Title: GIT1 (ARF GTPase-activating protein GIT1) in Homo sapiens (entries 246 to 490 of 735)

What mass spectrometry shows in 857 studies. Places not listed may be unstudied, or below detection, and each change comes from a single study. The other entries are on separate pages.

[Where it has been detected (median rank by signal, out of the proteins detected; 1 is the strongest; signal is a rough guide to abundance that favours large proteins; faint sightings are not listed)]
HEK293 Flp-In cells | #2800 of 8400 (1 study)
PLB-985 cells | #2300 of 5900 (1 study)
2-cell embryo | #2400 of 6100 (1 study)
CD4+CCR6+ T cells | #2100 of 5000 (1 study)
kidney cortex | #2400 of 6200 (1 study)
MM.1S cells | #2400 of 6400 (6 studies, 1900 to 3100)
A673 cells | #2300 of 5900 (2 studies, 1600 to 3100)
SD-1 cells | #2300 of 5700 (1 study)
SaOS-2 cells | #2200 of 5400 (2 studies, 2000 to 2400)
HMy2.C1R cells | #2700 of 7700 (1 study)
HSB-2 cells | #1800 of 3300 (1 study)
MCF10A cells | #2300 of 5600 (7 studies, 1200 to 3300)
SIG-M5 cells | #2300 of 5800 (1 study)
H226 cells | #1700 of 3100 (1 study)
pancreatic cancer cells | #2600 of 7000 (2 studies, 1700 to 3400)
D283 Med cells | #3000 of 9600 (1 study)
stem cell-derived cardiomyocyte aggregates | #1900 of 4000 (1 study)
organotypic epidermis | #2500 of 6700 (1 study)
neural stem cell spheroids | #1600 of 2600 (1 study)
pericytes (Homo sapiens with Severe acute respiratory syndrome coronavirus 2) | #2500 of 6500 (1 study)
MM6 cells | #2400 of 5900 (1 study)
luminal progenitor cells | #2300 of 5800 (1 study)
LUHMES cells | #2100 of 4700 (2 studies, 1800 to 2400)
A375R cells | #2300 of 5600 (1 study)
A2780 cells | #2600 of 7300 (3 studies, 1600 to 2900)
NCI-H292 cells | #2400 of 6000 (1 study)
SK-N-SH cells (Homo sapiens with Severe acute respiratory syndrome coronavirus 2) | #2100 of 4600 (1 study)
SK-N-BE(2) cells | #2500 of 6600 (2 studies, 2000 to 3000)
SW620 cells | #2500 of 6800 (3 studies, 2200 to 3000)
KM12SM cells | #2500 of 6700 (1 study)
lentoid bodies | #2900 of 8700 (1 study)
LOUCY cells | #1900 of 3600 (1 study)
MIA PaCa-2 cells | #2400 of 6100 (9 studies, middle half 1800 to 3100)
cervical squamous cell carcinoma cells | #2500 of 6300 (1 study)
THP-1 cells | #2300 of 5500 (10 studies, middle half 2000 to 2700)
brainstem organoids | #1700 of 3000 (1 study)
A549 cells (Homo sapiens with Influenza A virus) | #2600 of 7100 (4 studies, 1700 to 3400)
aortic endothelial cells | #2500 of 6100 (2 studies, 2400 to 2600)
bronchoalveolar lavage fluid | #2100 of 4600 (1 study)
SNU-C5 cells (Homo sapiens with Escherichia coli) | #3000 of 9100 (1 study)
HEK293A cells | #2100 of 4400 (1 study)
glioma stem cells | #2900 of 8500 (2 studies, 2800 to 3100)
ovarian clear cell carcinoma cells | #2500 of 6100 (1 study)
HPB-ALL cells | #1800 of 3200 (1 study)
A549 cells (Homo sapiens with Simian adenovirus Y25 with Severe acute respiratory syndrome coronavirus 2) | #2600 of 6400 (1 study)
retinal pigment epithelium | #2700 of 7100 (1 study)
AML cells | #2500 of 6000 (3 studies, 2400 to 4100)
MEL202 R625G-DEG cells | #2900 of 7900 (1 study)
bone marrow plasma cells | #2500 of 5900 (1 study)
HT-1080 cells | #2600 of 6200 (4 studies, 2400 to 3200)
CD8+ T cells | #1700 of 2600 (1 study)
tumor interstitial fluid | #1500 of 2200 (1 study)
melanoma | #2800 of 7300 (3 studies, 2200 to 2900)
U1 cells (Homo sapiens with Human immunodeficiency virus 1) | #2600 of 6400 (1 study)
PNT1A cells | #2400 of 5300 (1 study)
PSN1 cells | #3100 of 8900 (1 study)
A549 cells (Homo sapiens with Human adenovirus C serotype 5) | #2500 of 5600 (1 study)
CD34+ bone marrow cells | #2100 of 4100 (1 study)
SKOV3-IP1 cells | #2600 of 6300 (1 study)
mesenchymal stem cells | #2800 of 6900 (2 studies, 2300 to 3200)
H441 cells | #2900 of 7700 (2 studies, 2200 to 3600)
ALL-SIL cells | #1900 of 3300 (1 study)
exocrine pancreas parenchyma | #2600 of 5900 (1 study)
P12-ICHIKAWA cells | #1900 of 3300 (1 study)
SW480 and SW620 cells | #2000 of 3700 (1 study)
MCF-7 cells | #2800 of 6900 (17 studies, middle half 2500 to 3600)
SNU-423 cells | #2700 of 6600 (1 study)
iPS cells | #2800 of 7100 (2 studies, 2700 to 3000)
breast | #2700 of 6600 (2 studies, 2300 to 3100)
iPSC-derived podocytes | #2000 of 3400 (1 study)
THP-1 cells (Homo sapiens with Semliki Forest virus) | #2400 of 4900 (1 study)
OKF6/TERT1 cells | #2200 of 4100 (1 study)
CD3+ T cells | #1900 of 3100 (1 study)
SQ20B cells | #1900 of 3200 (1 study)
pleura | #2500 of 5500 (1 study)
stem cell-derived islets | #2300 of 4700 (1 study)
T2 cells | #2300 of 4700 (1 study)
HAP1 cells | #2900 of 7100 (10 studies, middle half 2800 to 3000)
NBL-S cells | #2100 of 3900 (1 study)
Caki-2 cells | #2000 of 3300 (1 study)
chronic lymphocytic leukemia cells | #2100 of 3800 (3 studies, 1600 to 2600)
adrenal gland | #2700 of 6300 (3 studies, 1800 to 3700)
paraganglioma | #2000 of 3500 (1 study)
fibroblasts | #2600 of 5700 (4 studies, 2300 to 2800)
HaCaT cells (Homo sapiens with Human alphaherpesvirus 1) | #2600 of 5800 (1 study)
BT-549 cells | #2600 of 5900 (4 studies, 1600 to 3100)
Mono-Mac-6 cells | #2700 of 6000 (1 study)
pancreatic islets | #2500 of 5200 (2 studies, 2100 to 2900)
ARPE-19 cells | #2800 of 6600 (2 studies, 2300 to 3300)
JJN-3 cells | #3200 of 8400 (1 study)
HT-29 cells | #3200 of 8300 (4 studies, 2400 to 3300)
MEG-01 cells | #3000 of 7300 (2 studies, 2600 to 3400)
spleen | #2000 of 3200 (1 study)
fibroblasts (Homo sapiens with Human betaherpesvirus 5) | #2900 of 6900 (1 study)
embryonic stem cells | #3000 of 7200 (5 studies, 1400 to 3500)
OVSAHO cells | #2500 of 5000 (1 study)
testis | #2700 of 5700 (1 study)
low-grade serous ovarian carcinoma cell lines | #2600 of 5500 (1 study)
SNU-C5 cells | #3200 of 8000 (1 study)
OCI-AML3 cells | #2600 of 5200 (2 studies, 2100 to 3000)
SK-MEL-2 cells | #3200 of 8000 (1 study)
LS174T cells | #2700 of 6000 (1 study)
ovarian carcinoma | #2400 of 4400 (1 study)
PEER cells | #2100 of 3400 (1 study)
SNU-387 cells | #2800 of 6300 (2 studies, 2500 to 3200)
mature monocyte-derived dendritic cells | #2200 of 3800 (1 study)
QH cells | #2100 of 3500 (1 study)
kidney tubulointerstitium | #2900 of 6800 (1 study)
neurons | #2700 of 5800 (1 study)
skin | #2500 of 5000 (4 studies, 1500 to 3500)
BT-474 cells | #2700 of 5800 (4 studies, 1400 to 2800)
colon organoids | #2100 of 3300 (3 studies, 1500 to 2200)
pancreatic tumor | #3300 of 8200 (2 studies, 3200 to 3400)
diffuse intrinsic pontine glioma cells | #2200 of 3800 (1 study)
OV81.2 cells | #3100 of 7200 (1 study)
CCRF-CEM cells | #2200 of 3600 (1 study)
Hep3B2.1-7 cells | #2900 of 6600 (1 study)
thoracic aorta | #3000 of 6800 (1 study)
foreskin fibroblasts | #3100 of 7200 (1 study)
breast tumor | #2500 of 4700 (4 studies, 1900 to 3100)
CHLA-266 cells | #1900 of 2700 (1 study)
Ramos cells | #2700 of 5500 (4 studies, 2600 to 3100)
iPSC-derived microglia | #3000 of 6700 (2 studies)
VL-17A cells | #2900 of 6100 (1 study)
Flp-In T-REx 293 cells | #3400 of 8300 (1 study)
DLD-1 cells | #2500 of 4600 (7 studies, 1500 to 3100)
colorectal cancer organoids | #2900 of 6300 (2 studies, 1900 to 3900)
PeTa cells | #2200 of 3700 (1 study)
induced regulatory T cells | #2200 of 3500 (1 study)
RPMI-8226 cells | #2900 of 6200 (2 studies, 2600 to 3200)
soleus muscle | #2800 of 5800 (1 study)
NCI-H1975 cells | #3300 of 7900 (1 study)
left ventricle | #3000 of 6700 (2 studies, 2700 to 3300)
OECM-1 cells | #3000 of 6700 (1 study)
U937 cells | #2800 of 5800 (5 studies, 2100 to 3100)
head and neck squamous cell carcinoma tumor | #3600 of 9200 (1 study)
double-positive cells | #2800 of 5800 (1 study)
MKL-1 cells (Homo sapiens with Merkel cell polyomavirus) | #2300 of 3900 (1 study)
ES-2 cells | #2600 of 4800 (1 study)
KM12 cells | #2800 of 5500 (2 studies, 1700 to 3800)
293T cells | #3300 of 7600 (1 study)
patient-derived tumoroids | #3100 of 6600 (1 study)
SUP-T1 cells | #2100 of 3100 (1 study)
293T cells (Homo sapiens with Severe acute respiratory syndrome coronavirus 2) | #3300 of 7600 (1 study)
limbal epithelial stem cells | #2400 of 4100 (1 study)
T-REx-293 cells | #3200 of 7100 (2 studies, 2700 to 3700)
urinary bladder | #2600 of 4600 (1 study)
peripheral blood leukocytes | #2400 of 4100 (1 study)
K562 cells | #3200 of 6900 (16 studies, middle half 2600 to 3700)
T47D cells | #2900 of 5700 (4 studies, 2600 to 3400)
OE19 cells | #2200 of 3200 (1 study)
gingival fibroblasts (Homo sapiens with Human alphaherpesvirus 1) | #2700 of 5200 (1 study)
iPSC-derived cardiomyocyte differentiation culture | #2500 of 4400 (1 study)
ACHN cells | #2200 of 3400 (1 study)
Caco-2 cells (Homo sapiens with Severe acute respiratory syndrome coronavirus 2) | #3000 of 6100 (2 studies, 2800 to 3200)
Hs 578T cells | #2900 of 5500 (1 study)
SCC13 cells | #2500 of 4400 (1 study)
SK-OV-3 cells | #2700 of 4800 (3 studies, 2500 to 2800)
placental villi (Homo sapiens with Zika virus) | #2200 of 3200 (1 study)
lung microvascular endothelial cells | #2600 of 4600 (1 study)
heart left ventricle | #3200 of 6800 (2 studies, 3000 to 3400)
HFFF-TERT fibroblasts | #3200 of 6900 (2 studies, 2900 to 3500)
MDA-MB-231 cells | #3100 of 6200 (17 studies, middle half 2400 to 3400)
HPNE cells | #2700 of 4900 (1 study)
NCI-H2030 cells | #3500 of 7900 (1 study)
HEK293T cells | #3200 of 6700 (24 studies, middle half 2500 to 3700)
HCT-15 cells | #3000 of 5900 (2 studies)
skin fibroblasts | #2600 of 4400 (5 studies, 2500 to 2700)
hESC-derived organoids | #3300 of 7200 (1 study)
HK-2 cells (Homo sapiens with Severe acute respiratory syndrome coronavirus 2) | #2600 of 4300 (1 study)
jejunal enteroids | #3200 of 6700 (1 study)
skeletal muscle myotubes | #2300 of 3300 (1 study)
HMEC-1 cells | #2300 of 3300 (1 study)
femoral artery | #2400 of 3600 (1 study)
neural progenitor cells | #3000 of 5700 (5 studies, 660 to 3800)
pancreatic stroma | #2900 of 5300 (1 study)
PC-3 cells | #3300 of 6900 (5 studies, 2700 to 3700)
OPM-2 cells | #3600 of 8100 (1 study)
SCC61 cells | #2300 of 3300 (1 study)
pancreas | #3100 of 6200 (3 studies, 2800 to 3200)
monocyte-derived macrophages | #3000 of 5800 (4 studies, 2400 to 4400)
liver sinusoidal endothelial cells | #3300 of 6800 (1 study)
SUM159PT cells | #3100 of 6000 (4 studies, 2400 to 4300)
TIG-3 cells | #3300 of 6700 (1 study)
BT-20 cells | #3600 of 8100 (1 study)
choroid plexus organoids | #3200 of 6300 (1 study)
NT2-D1 cells | #2800 of 4800 (1 study)
MDA-MB-468 cells | #3300 of 6700 (3 studies, 2800 to 4400)
AsPC-1 cells | #2900 of 5300 (2 studies, 2200 to 3600)
neutrophils | #2900 of 5000 (1 study)
T24 cells | #3100 of 5700 (3 studies, 1900 to 3400)
MUTZ-3 cells | #2600 of 4200 (1 study)
microglia | #3500 of 7200 (1 study)
Flp-In 293 cells | #3600 of 7700 (1 study)
brainstem | #2600 of 4000 (1 study)
NLF cells | #2400 of 3600 (1 study)
skin organoid epidermis | #3400 of 7100 (1 study)
A-498 cells | #3500 of 7400 (1 study)
valve interstitial cells | #3600 of 7600 (1 study)
A431 cells | #3600 of 8000 (2 studies, 3300 to 3900)
lung | #3000 of 5300 (6 studies, 1300 to 3300)
iPSC-derived cardioids | #2800 of 4600 (1 study)
BJ-5ta cells | #3300 of 6400 (1 study)
HBEC3-KT cells | #2800 of 4600 (1 study)
SW1990 cells | #3400 of 7000 (1 study)
ovarian tumor | #3500 of 7300 (3 studies, 3200 to 4300)
Panc-1 cells | #3300 of 6600 (5 studies, 1300 to 4000)
KURAMOCHI cells | #2900 of 5100 (1 study)
germinal vesicle oocytes | #3200 of 6000 (1 study)
liver metastasis | #3500 of 7000 (1 study)
synovial fibroblasts | #3200 of 6000 (1 study)
jejunal mucosa | #3300 of 6400 (1 study)
Huh7 cells (Homo sapiens with Severe acute respiratory syndrome coronavirus 2) | #3600 of 7600 (1 study)
granulosa cells | #3200 of 5700 (1 study)
NCI-H1568 cells | #3500 of 7200 (1 study)
HFFF-TERT fibroblasts (Homo sapiens with Vaccinia virus) | #3500 of 6900 (2 studies, 3300 to 3700)
LNCaP cells | #3300 of 6300 (5 studies, 1800 to 3800)
cultured breast cell line | #3500 of 6900 (1 study)
exocrine pancreas | #3500 of 6700 (1 study)
meibomian gland carcinoma cells | #2600 of 3800 (1 study)
Caco-2 cells | #3100 of 5200 (3 studies, 1500 to 3100)
dermal fibroblasts | #3200 of 5700 (6 studies, 1900 to 3600)
Huh7 cells | #3700 of 7500 (8 studies, middle half 3500 to 4200)
intestinal epithelial cell monolayers | #3100 of 5500 (1 study)
bladder cancer cell lines | #3000 of 4900 (1 study)
intermediate monocytes | #2700 of 4100 (1 study)
articular chondrocytes | #3600 of 7200 (1 study)
naive pluripotent stem cells | #2800 of 4300 (1 study)
H1299 cells | #3700 of 7500 (2 studies, 3200 to 4200)
KGN cells | #2700 of 4100 (1 study)
HFFF-TERT fibroblasts (Homo sapiens with Human betaherpesvirus 5) | #3600 of 7000 (2 studies, 3100 to 4100)
HMC3 cells | #3900 of 8100 (2 studies, 3100 to 4600)
gastric cancer cell lines | #3800 of 7500 (1 study)
fibroblasts (Homo sapiens with human cytomegalovirus) | #3500 of 6600 (1 study)
intestinal organoid monolayers (Homo sapiens with microbial community) | #3500 of 6300 (1 study)
endometrium | #2700 of 4000 (1 study)
N/TERT-1 keratinocytes | #3600 of 6900 (1 study)
DAOY cells | #3400 of 5900 (2 studies)
ERα-CALUX cells | #3000 of 4700 (1 study)
NIH:OVCAR-3 cells | #3100 of 4900 (1 study)
colon | #2900 of 4400 (3 studies, 1900 to 3200)
LNCaP AI cells | #3600 of 6700 (1 study)
MDA-MB-415 cells | #2800 of 4000 (1 study)
kidney | #3000 of 4500 (3 studies, 1400 to 3100)
JHOC-5 cells | #3700 of 6900 (2 studies, 3300 to 4000)